Title: Ccnd1 (G1/S-specific cyclin-D1) in Mus musculus

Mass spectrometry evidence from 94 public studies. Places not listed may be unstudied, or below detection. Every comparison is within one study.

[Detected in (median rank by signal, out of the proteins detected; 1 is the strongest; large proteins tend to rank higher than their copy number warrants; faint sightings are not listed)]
cortical thymic epithelial cells | rank 740 of 2900 (1 study)
mammary tumor cells | rank 730 of 2700 (1 study)
calvarial osteoblasts | rank 1400 of 4800 (1 study)
Hoxb8-derived macrophages | rank 1400 of 4300 (1 study)
AML12 cells | rank 1700 of 5600 (2 studies, 1500 to 1800)
primary myoblasts | rank 2100 of 6000 (1 study)
NSC-34 cells | rank 2200 of 6300 (1 study)
kidney medullary cells | rank 1900 of 4200 (1 study)
MH22a cells | rank 2400 of 6300 (1 study)
bEnd.3 cells | rank 2200 of 5300 (2 studies, 1700 to 2700)
lens fiber cells | rank 1600 of 2400 (1 study)
J774A.1 cells | rank 2600 of 5900 (1 study)
tenocytes | rank 2800 of 6200 (1 study)
spinal cord stem cell cultures | rank 3200 of 7700 (1 study)
BMA3.1A7 cells | rank 2700 of 5500 (1 study)
KPK cells | rank 2200 of 3700 (1 study)
Neuro-2a cells | rank 3200 of 7200 (2 studies, 2500 to 3900)
immortalized bone marrow-derived macrophages | rank 2700 of 5100 (1 study)
lung adenocarcinoma cells | rank 2800 of 5500 (1 study)
spinal cord neural stem cells | rank 2800 of 5400 (1 study)
neural stem cells | rank 3100 of 6500 (2 studies, 2600 to 3600)
muscle stem cells | rank 3200 of 6900 (1 study)
glomerulus | rank 3100 of 6300 (1 study)
posterior presomitic mesoderm | rank 3300 of 7400 (1 study)
ML-1 cells | rank 3300 of 7000 (1 study)
NIH-3T3 cells | rank 3000 of 5800 (2 studies, 2800 to 3200)
embryo head | rank 3400 of 7400 (1 study)
iKras PDAC cells | rank 2900 of 5100 (1 study)
Hepa 1-6 cells | rank 3500 of 7800 (1 study)
bone marrow-derived macrophages | rank 3200 of 6300 (3 studies, 2300 to 5300)
neuroblastoma tumor | rank 3600 of 8200 (2 studies, 3300 to 3900)
C2C12 cells | rank 3100 of 6100 (2 studies, 2700 to 3500)
CD8+ T cells | rank 3700 of 7700 (1 study)
embryonic fibroblasts | rank 3500 of 6700 (10 studies, middle half 2500 to 4400)
small cell lung cancer cells | rank 3300 of 5700 (1 study)
microglia | rank 3700 of 7000 (5 studies, 1200 to 5300)
somites | rank 3900 of 7500 (1 study)
pericytes | rank 3200 of 5000 (1 study)
RAW264.7 cells | rank 3200 of 4900 (1 study)
cortical astrocytes | rank 3800 of 6500 (1 study)
head | rank 3600 of 5800 (1 study)
anterior presomitic mesoderm | rank 4200 of 7500 (1 study)
hepatoma cells | rank 4500 of 8600 (1 study)
pancreatic cancer cells | rank 4200 of 7100 (1 study)
pancreatic epithelial cells | rank 3700 of 5400 (1 study)
LLC cells | rank 3700 of 5500 (1 study)
B16-F10 cells | rank 4400 of 7400 (1 study)
lung | rank 4700 of 8000 (2 studies, 4300 to 5200)
IMG microglial cells | rank 4800 of 7700 (2 studies, 4700 to 4900)
pancreatic islets | rank 5400 of 8500 (2 studies)
kidney glomerulus | rank 5800 of 8800 (1 study)
glomeruli | rank 6600 of 9700 (1 study)

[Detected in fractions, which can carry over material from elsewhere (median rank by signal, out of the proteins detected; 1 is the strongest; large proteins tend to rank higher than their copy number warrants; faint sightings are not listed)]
small intestinal epithelial cells, cytosol | rank 810 of 4900 (1 study)

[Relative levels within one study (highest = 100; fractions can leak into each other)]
microglia 100, BV-2 cells 8
fractions of neural stem cells: cytosol 100, whole 66, nucleus 12

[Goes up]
Compound 27 Elovl1 inhibitor (5 days) vs vehicle, in cytoplasmic fraction of bone marrow cells from INR leukemic mice co-cultured with bone marrow endothelial cells: 3.5× (n=3)
T-cadherin siRNA vs control siRNA, in C2C12 mouse myotubes: 2.6× (n=4)
Acly shRNA knockdown vs control, in mouse C3H10T1/2 cells: 1.8× (n=3)
24 h of epiblast-like cell induction vs untreated, in mouse embryonic stem cells (E14TG2a) differentiated towards epiblast-like cells: 8× (n=4)
Elp3 knockout vs control, both DMSO, in mouse EPP2 pancreatic cancer cells with doxycycline-induced Cas9: 1.7× (n=5)
72 h vs 0 h, in mouse embryonic stem cell-derived gastruloids: 2× (n=3)
96 h vs 0 h, in mouse embryonic stem cell-derived gastruloids: 2.1× (n=3)
120 h vs 0 h, in mouse embryonic stem cell-derived gastruloids: 1.8× (n=3)
Kras G12D induction (doxycycline 24 h) vs uninduced, in mouse iKras pancreatic ductal adenocarcinoma cells: 5.3× (n=2)
CDAHFD vs regular chow, in liver of mice: 1.5× (n=6)
CCl4 vs olive oil control, in liver of male C57BL/6 mice: 3.5× (n=3)
Neisseria OMVs (50 µg/mL, 24 h) vs PBS, in mouse macrophages in culture: 1.9× (n=3)
Erk1 R84S vs wild-type Erk1, day 3, in NIH3T3 mouse fibroblast stable clones expressing human Erk1: 2.3× (n=3)
Erk1 R84H vs wild-type Erk1, day 3, in NIH3T3 mouse fibroblast stable clones expressing human Erk1: 2.1× (n=3)
Psmb7 knockout vs ROSA control knockout, untreated, in RAW264.7-Dox-Cas9 mouse macrophage cells with Cas9 induced by doxycycline: 1.5× (n=3)
Pkp2 conditional knockout vs control, in right ventricle of mice: 1.4× (n=5)
spared nerve injury vs sham surgery, 14 days after, in sciatic nerve of 4-week-old female mice: 2× (n=5)
spared nerve injury vs sham surgery, 7 days after, in sciatic nerve of 4-week-old male mice: 1.7× (n=6)
spared nerve injury vs sham surgery, 14 days after, in sciatic nerve of 4-week-old male mice: 2× (n=6)
zygotene vs leptotene spermatocytes, in sorted male germ cells from mouse testis: 2.3× (n=3)

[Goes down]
LPS (10 ng/ml, 24 h) vs untreated, in bone marrow-derived macrophages differentiated in vitro with M-CSF from C57BL/6J mice: 65× (n=4)
24 h starvation vs untreated, in cultured Kras-driven mouse cancer cells (PMXS vector control line): 1.3× (n=3)
oxaliplatin (50 uM, 48 h) vs vehicle, in cultured dorsal root ganglion explants of adult wild-type mice: 3.5× (n=4)
oxaliplatin (25 uM, 48 h) vs vehicle, in cultured dorsal root ganglion explants of adult wild-type mice: 2.6× (n=4)
CYLD-deficient vs wild-type, day 3 of reprogramming, in mouse embryonic fibroblasts and early iPSC colonies during reprogramming with Yamanaka factors: 1.7× (n=3)
CYLD-deficient vs wild-type, day 4 of reprogramming, in mouse embryonic fibroblasts and early iPSC colonies during reprogramming with Yamanaka factors: 1.6× (n=3)
200 nM halofuginone (5 h) vs untreated, in eIF2α S/S cells, in mouse embryonic fibroblasts with wild-type eIF2α (S/S): 1.7× (n=2)
200 nM halofuginone (5 h) vs untreated, in eIF2α A/A cells, in mouse embryonic fibroblasts with non-phosphorylatable eIF2α (S51A, A/A): 2.2× (n=2)
LB100 vs control shRNA without drug, both after 3 h telomere uncapping at 37 °C, in TRF2ts Trf2-/-;p53-/- mouse embryonic fibroblasts: 1.9× (n=3)
6-AN/Cys@ZIF-8 (24 h) vs untreated, in mouse Hepa1-6 hepatoma cells: 1.8× (n=4)
LPS (24 h) vs untreated, in wild type cells, in immortalized adult-derived mouse microglial (IMG) cells: 1.7× (n=3)
transfected Kdo2-lipid A (1 ng/mL, 24 h) vs untreated, in immortalized bone-marrow-derived macrophages from mice: 3.1× (n=3)
Mycobacterium tuberculosis infection (MOI 5, 24 h) vs uninfected, in J774.2 mouse macrophage cells: 1.7× (n=3)
4 weeks vs 1 week of age, in kidney of C57BL/6J mice: 2.9× (n=10)
Slc33a1 knockout with empty vector vs Slc33a1 cDNA add-back, in Slc33a1 knockout KPK mouse lung cancer cells: 1.6× (n=3)
NPLC0393 vs no NPLC0393, both with CCl4, in liver of male C57BL/6 mice: 2.7× (n=3)
hepatocyte Tsc1 knockout with RagA GTP vs wild type, in livers of adult female mice after 24 h fasting: 1.6× (n=4)
LPS (100 ng/ml, 24 h) vs untrained, in macrophages differentiated in culture from mouse Hoxb8 progenitors with M-CSF: 3.1× (n=4)
poly(I:C) (10 µg/ml, 24 h) vs untrained, in macrophages differentiated in culture from mouse Hoxb8 progenitors with M-CSF: 2.6× (n=4)
day 3 vs day 1 after plating, wild-type Erk1, in NIH3T3 mouse fibroblast stable clones expressing human Erk1: 3.3× (n=3)
day 3 vs day 1 after plating, Erk1 R84S, in NIH3T3 mouse fibroblast stable clones expressing human Erk1: 2× (n=3)
IFN-γ and LPS (24 h) vs untreated, in mouse RAW264.7 macrophage cell line: 2× (n=3, technical repeats)

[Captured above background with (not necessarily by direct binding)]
TBK1 pull-down vs GFP alone, in affinity pull-downs from cultured mouse cells: 2.6× (n=8)

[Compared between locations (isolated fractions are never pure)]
cTECs vs mTECs, in Mus musculus: 1.4× higher (n=3)
nucleus vs whole cell input, in mouse neural stem cells: 5.6× lower (n=4)
nucleus vs cytosol, in mouse neural stem cells: 8.7× lower (n=4)
pDC vs cDC1, in Mus musculus: 2.6× higher (n=4)